Rattus norvegicus Baculoviral IAP repeat-containing protein 5 (Birc5)

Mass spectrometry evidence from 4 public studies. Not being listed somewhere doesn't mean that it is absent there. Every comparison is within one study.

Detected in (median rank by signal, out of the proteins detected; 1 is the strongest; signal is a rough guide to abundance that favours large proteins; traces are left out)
- INS-1 cells [rank 1400 of 5000 (1 study)]
- INS-1 832/13 cells [rank 2000 of 3200 (1 study)]
- heart primordium [rank 3300 of 7200 (1 study)]
- primitive heart tube [rank 3900 of 7100 (1 study)]

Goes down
- rat INS-1E insulinoma cells | thapsigargin 200 nM (16 h) vs untreated | 1.4-fold (n=2)
- rat INS-1E insulinoma cells | thapsigargin 200 nM (24 h) vs untreated | 1.4-fold (n=2)